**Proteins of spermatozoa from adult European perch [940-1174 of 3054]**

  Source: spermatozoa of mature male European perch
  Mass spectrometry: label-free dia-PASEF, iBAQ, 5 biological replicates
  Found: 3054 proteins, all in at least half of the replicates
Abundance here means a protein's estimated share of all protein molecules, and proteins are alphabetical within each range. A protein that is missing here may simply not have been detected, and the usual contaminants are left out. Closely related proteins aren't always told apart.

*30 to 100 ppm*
  A0A484C653 (Transmembrane 9 superfamily member)
  A0A484CAV8 (DUF4200 domain-containing protein)
  A0A484CBC6 (Protein arginine methyltransferase NDUFAF7)
  A0A484CCD8 (DNA mismatch repair protein)
  A0A484CNN0 (Importin N-terminal domain-containing protein)
  A0A6A5DM06 (Uncharacterized protein)
  A0A6A5DNK0 (FAM69 protein-kinase domain-containing protein)
  A0A6A5DWC4 (Septin-type G domain-containing protein)
  A0A6A5DWM6 (Enoyl reductase (ER) domain-containing protein)
  A0A6A5E0R5 (Voltage-dependent calcium channel gamma-6 subunit)
  A0A6A5E319 (Ezrin)
  A0A6A5E6E9 (Uncharacterized protein)
  A0A6A5E781 (2Fe-2S ferredoxin-type domain-containing protein)
  A0A6A5E7G5 (SH3 domain-containing protein)
  A0A6A5EAE2 (Glutamine synthetase)
  A0A6A5EBI4 (PH domain-containing protein)
  A0A6A5EBS5 (Multifunctional fusion protein)
  A0A6A5EDB0 (Transcription factor AP-2 C-terminal domain-containing protein)
  A0A6A5EDU8 (Ribonucleoside-diphosphate reductase subunit M2)
  A0A6A5EG83 (Homeobox domain-containing protein)
  A0A6A5EGX1 (Vacuolar protein sorting-associated protein 72 homolog)
  A0A6A5EJY2 (S100/CaBP-9k-type calcium binding subdomain domain-containing protein)
  A0A6A5EKK3 (SOCS box domain-containing protein)
  A0A6A5EME1 (isoleucine--tRNA ligase)
  A0A6A5EQT9 (Chromo domain-containing protein)
  A0A6A5ERH9 (RRM domain-containing protein)
  A0A6A5ES62 (DUF1907 domain-containing protein)
  A0A6A5EUA0 (DAGKc domain-containing protein)
  A0A6A5EYJ6 (Importin subunit alpha)
  A0A6A5F3H6 (IPT/TIG domain-containing protein)
  A0A6A5F7B6 (Gamma-soluble NSF attachment protein)
  A0A6A5F7V1 (Spindle and kinetochore-associated protein 1)
  A0A6A5F968 (guanylate kinase)
  A0A6A5F9A6 (Calreticulin)
  A0A6A5FGG7 (Sulfotransferase)
  A0A6A5FGR2 (Synaptotagmin)
  A0A6A5FJH7 (6-phosphogluconate dehydrogenase, decarboxylating)
  A0A6A5FJL3 (HotDog ACOT-type domain-containing protein)
  A0A6A5FKS0 (Receptor ligand binding region domain-containing protein)
  A0A6A5FLQ6 (Integrator complex subunit 11)
  A0A6A5FNF6 (Tropomodulin)
  A0A6A5FSC3 (Secernin-2)
  C3UZW1 (Fructose-bisphosphate aldolase)
  EPR50_G00077730 (PGC-1 and ERR-induced regulator in muscle protein 1)
  EPR50_G00141290 (Inward rectifier potassium channel C-terminal domain-containing protein)
  EPR50_G00182610 (Anaphylatoxin-like domain-containing protein)
  EPR50_G00244200 (Uncharacterized protein)
  PFLUV_G00007940 (Uncharacterized protein)
  PFLUV_G00013720 (Platelet-derived growth factor (PDGF) family profile domain-containing protein)
  PFLUV_G00051240 (Ig-like domain-containing protein)
  PFLUV_G00092310 (NTR domain-containing protein)
  PFLUV_G00092830 (DFDF domain-containing protein)
  PFLUV_G00126730 (Uncharacterized protein)
  PFLUV_G00149130 (Beta/gamma crystallin 'Greek key' domain-containing protein)
  PFLUV_G00154710 (Biotinidase)
  PFLUV_G00170680 (Ig-like domain-containing protein)
  PFLUV_G00175940 (Parvalbumin)
  PFLUV_G00183800 (NACHT-associated domain-containing protein)
  PFLUV_G00184390 (IF rod domain-containing protein)
  PFLUV_G00192110 (C-type lectin domain-containing protein)
  PFLUV_G00206790 (Deoxyribonuclease-2-alpha)
  PFLUV_G00212010 (Tpd52 like 1)
  PFLUV_G00242500 (G-protein coupled receptors family 1 profile domain-containing protein)
  PFLUV_G00272490 (Uncharacterized protein)

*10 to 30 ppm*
  A0A484BZ31 (ATP-sensitive inward rectifier potassium channel 8)
  A0A484C0K5 (Phosphodiesterase)
  A0A484C4Y4 (C2 domain-containing protein)
  A0A484C599 (C-type lectin domain family 4 member m)
  A0A484C6C1 (Dystrobrevin alpha)
  A0A484C6S2 (Centrosomal protein of 131 kDa)
  A0A484C8F0 (Collagen alpha-1(XXV) chain)
  A0A484CB24 (Plasminogen)
  A0A484CBU0 (Peptidyl-prolyl cis-trans isomerase)
  A0A484CBX7 (M-phase inducer phosphatase)
  A0A484CDG7 (cholesterol 7-desaturase)
  A0A484CH63 (Homeobox domain-containing protein)
  A0A484CI60 (Gamma-synuclein)
  A0A484CIB2 (Alpha-1 type I collagen)
  A0A484CKL5 (Negative elongation factor E)
  A0A484CLE5 (Jupiter microtubule associated homolog 1b)
  A0A484CM84 (Ig-like domain-containing protein)
  A0A484CMS0 (ORAI calcium release-activated calcium modulator 2)
  A0A484CPH1 (Septin)
  A0A484CPL7 (Mitochondrial coenzyme A transporter SLC25A42)
  A0A484CRH0 (Transporter associated with antigen processing, subunit type a)
  A0A484CVJ2 (CASP8 and FADD-like apoptosis regulator)
  A0A484CWW5 (Septin)
  A0A484CWW6 (Rho guanine nucleotide exchange factor (GEF) 37)
  A0A484CXE4 (NF-kappa-B-activating protein C-terminal domain-containing protein)
  A0A484CXP5 (SLAIN motif-containing protein-like)
  A0A484D0N9 (EF-hand domain-containing protein)
  A0A484D299 (Dynamin-1-like protein)
  A0A484D5M6 (HECT-type E3 ubiquitin transferase)
  A0A484D7Z7 (AH domain-containing protein)
  A0A484DAK6 (HAP1 N-terminal domain-containing protein)
  A0A484DCY9 (DUF4455 domain-containing protein)
  A0A484DEN7 (Tubulin beta chain)
  A0A484DI34 (ABC1 atypical kinase-like domain-containing protein)
  A0A484DKL5 (Beta-actin)
  A0A484DL57 (Glyoxylate reductase/hydroxypyruvate reductase b)
  A0A484DLT7 (Tc1-like transposase DDE domain-containing protein)
  A0A484DMY5 (Casein kinase I isoform gamma-1)
  A0A484DQ90 (WH2 domain-containing protein)
  A0A484DQC9 (Peroxisomal membrane protein PEX16)
  A0A6A5DM99 (Alpha-crystallin A chain)
  A0A6A5DQA9 (Josephin-1)
  A0A6A5DSG0 (Ubiquitin-like domain-containing protein)
  A0A6A5DSP6 (Vertnin)
  A0A6A5DTL9 (Annexin)
  A0A6A5DTV4 (Ubiquinone biosynthesis protein COQ4 homolog, mitochondrial)
  A0A6A5DUW3 (POU domain protein)
  A0A6A5DV83 (Endophilin-B1)
  A0A6A5DVM0 (Myosin regulatory light chain 2 smooth muscle isoform)
  A0A6A5DW77 (Microtubule-associated protein)
  A0A6A5DW79 (Flotillin)
  A0A6A5DZF7 (Calponin-homology (CH) domain-containing protein)
  A0A6A5E1U0 (SAP30-binding protein)
  A0A6A5E3Q3 (Enoyl reductase (ER) domain-containing protein)
  A0A6A5E476 (HTH La-type RNA-binding domain-containing protein)
  A0A6A5E6V7 (Macrophage migration inhibitory factor)
  A0A6A5E8V1 (MBD domain-containing protein)
  A0A6A5EA18 (P/Homo B domain-containing protein)
  A0A6A5EA66 (Rho GTPase-activating protein 24)
  A0A6A5EDG6 (Nuclear pore complex protein Nup93)
  A0A6A5EDM3 (Proteasome subunit beta)
  A0A6A5EEK7 (Cerebellar degeneration-related protein 2-like)
  A0A6A5EEL5 (ZAD domain-containing protein)
  A0A6A5EEV8 (U2A'/phosphoprotein 32 family A C-terminal domain-containing protein)
  A0A6A5EEZ7 (Ig-like domain-containing protein)
  A0A6A5EF56 (Farnesyl pyrophosphate synthase)
  A0A6A5EJ01 (15-hydroxyprostaglandin dehydrogenase)
  A0A6A5EJ34 (Beta-crystallin A2)
  A0A6A5EJB3 (SH3 domain-containing protein)
  A0A6A5EK60 (Methylmalonyl-CoA mutase, mitochondrial)
  A0A6A5EL76 (G-protein coupled receptors family 1 profile domain-containing protein)
  A0A6A5ELD2 (Akirin-2)
  A0A6A5ELI9 (Enoyl reductase (ER) domain-containing protein)
  A0A6A5ELZ2 (DFDF domain-containing protein)
  A0A6A5EM38 (Pro-thyrotropin-releasing hormone)
  A0A6A5EN51 (LIM and SH3 domain protein 1)
  A0A6A5ENF8 (IF rod domain-containing protein)
  A0A6A5EP93 (Uncharacterized protein)
  A0A6A5EPI0 (Sulfatase N-terminal domain-containing protein)
  A0A6A5EQ04 (Major intrinsically disordered Notch2-binding receptor 1-like C-terminal domain-containing protein)
  A0A6A5EQ43 (Mothers against decapentaplegic homolog)
  A0A6A5EQM0 (Tubulin monoglycylase TTLL3-like)
  A0A6A5ETD0 (TNF receptor-associated factor)
  A0A6A5EVA0 (IF rod domain-containing protein)
  A0A6A5EVK3 (26S proteasome non-ATPase regulatory subunit 2)
  A0A6A5EWB9 (Cilia- and flagella-associated protein 91)
  A0A6A5EWI9 (Carboxylesterase type B domain-containing protein)
  A0A6A5EXX6 (SANT domain-containing protein)
  A0A6A5EYH2 (dihydropyrimidine dehydrogenase (NADP(+)))
  A0A6A5EYV3 (E3 ubiquitin-protein ligase)
  A0A6A5F0I0 (Non-structural maintenance of chromosomes element 1 homolog)
  A0A6A5F109 (Homeobox domain-containing protein)
  A0A6A5F2E5 (polynucleotide adenylyltransferase)
  A0A6A5F2S8 (succinate--CoA ligase (ADP-forming))
  A0A6A5F3K7 (Neutral alpha-glucosidase AB)
  A0A6A5F5I2 (Midkine)
  A0A6A5F5N6 (NADH dehydrogenase [ubiquinone] 1 alpha subcomplex subunit 13)
  A0A6A5F974 (Transmembrane protein 43)
  A0A6A5F9K2 (Glutathione hydrolase)
  A0A6A5FAW1 (Multifunctional fusion protein)
  A0A6A5FBR0 (Transmembrane and coiled-coil domain family 3)
  A0A6A5FBU1 (alkaline phosphatase)
  A0A6A5FCB8 (Serine/threonine-protein kinase receptor)
  A0A6A5FCE9 (Calretinin)
  A0A6A5FH44 (C2H2-type domain-containing protein)
  A0A6A5FIE0 (Dynactin subunit 2)
  A0A6A5FJC1 (NAC-A/B domain-containing protein)
  A0A6A5FK95 (U1-type domain-containing protein)
  A0A6A5FKG3 (Glycerol-3-phosphate dehydrogenase)
  A0A6A5FKL0 (Kinesin-like protein)
  A0A6A5FKW7 (RRM domain-containing protein)
  A0A6A5FLF4 (Enoyl CoA hydratase 1, peroxisomal)
  A0A6A5FLY2 (Kynurenine formamidase)
  A0A6A5FME1 (U3 small nucleolar RNA-associated protein 6 homolog)
  A0A6A5FNR9 (Ig-like domain-containing protein)
  A0A6A5FR53 (BTB domain-containing protein)
  A0A6A5FRR8 (Uncharacterized protein)
  A0A6A5FRX5 (SH3 domain-containing protein)
  A0A6A5FSP9 (Sodium/calcium exchanger membrane region domain-containing protein)
  EPR50_G00031370 (G-protein coupled receptors family 1 profile domain-containing protein)
  EPR50_G00047780 (Beta-crystallin B2)
  EPR50_G00057280 (Endonuclease)
  EPR50_G00063280 (Polyhomeotic-like protein 1)
  EPR50_G00092750 (PCNA-associated factor)
  EPR50_G00104960 (Major facilitator superfamily (MFS) profile domain-containing protein)
  EPR50_G00111530 (m7GpppX diphosphatase)
  EPR50_G00114490 (Trichohyalin-like)
  EPR50_G00115950 (Calponin-homology (CH) domain-containing protein)
  EPR50_G00147910 (Chromosomal protein D1-like)
  EPR50_G00155090 (Fibronectin type-III domain-containing protein)
  EPR50_G00160230 (2',3'-cyclic-nucleotide 3'-phosphodiesterase)
  EPR50_G00166420 (Asparagine--tRNA ligase, cytoplasmic)
  EPR50_G00172540 (poly(ADP-ribose) glycohydrolase)
  EPR50_G00178130 (Growth/differentiation factor 10)
  EPR50_G00182670 (C2H2-type domain-containing protein)
  EPR50_G00191950 (Ig-like domain-containing protein)
  EPR50_G00193130 (Uncharacterized protein)
  EPR50_G00193930 (Ig-like domain-containing protein)
  EPR50_G00195750 (FH2 domain-containing protein)
  EPR50_G00236360 (Uncharacterized protein)
  PFLUV_G00018760 (Flj13639)
  PFLUV_G00022540 (hypoxia-inducible factor-proline dioxygenase)
  PFLUV_G00025620 (EF-hand domain-containing protein)
  PFLUV_G00036840 (ZP domain-containing protein)
  PFLUV_G00049910 (SH3 domain-containing protein)
  PFLUV_G00051640 (Endonuclease/exonuclease/phosphatase domain-containing protein)
  PFLUV_G00062430 (IF rod domain-containing protein)
  PFLUV_G00070660 (Eosinophil peroxidase)
  PFLUV_G00074600 (Uncharacterized protein)
  PFLUV_G00077140 (Serpin domain-containing protein)
  PFLUV_G00077650 (Endosome-associated-trafficking regulator 1)
  PFLUV_G00078450 (KIND domain-containing protein)
  PFLUV_G00092930 (RING-type domain-containing protein)
  PFLUV_G00098630 (Protein phosphatase 1 regulatory subunit)
  PFLUV_G00105680 (Peptidase M3A/M3B catalytic domain-containing protein)
  PFLUV_G00126390 (Protein FAM198B)
  PFLUV_G00126850 (Major facilitator superfamily (MFS) profile domain-containing protein)
  PFLUV_G00133920 (AAA+ ATPase domain-containing protein)
  PFLUV_G00146500 (Ig-like domain-containing protein)
  PFLUV_G00154810 (C2H2-type domain-containing protein)
  PFLUV_G00174970 (Jupiter microtubule associated homolog 2)
  PFLUV_G00184480 (B30.2/SPRY domain-containing protein)
  PFLUV_G00184500 (IF rod domain-containing protein)
  PFLUV_G00192100 (Complement factor B)
  PFLUV_G00193320 (Sodium/potassium-transporting ATPase subunit beta)
  PFLUV_G00198320 (Uncharacterized protein)
  PFLUV_G00198560 (Cilia- and flagella-associated protein 44)
  PFLUV_G00216970 (Ig-like domain-containing protein)
  PFLUV_G00250360 (VWFC domain-containing protein)
  PFLUV_G00262430 (Phorbol-ester/DAG-type domain-containing protein)
  PFLUV_G00267980 (Uncharacterized protein)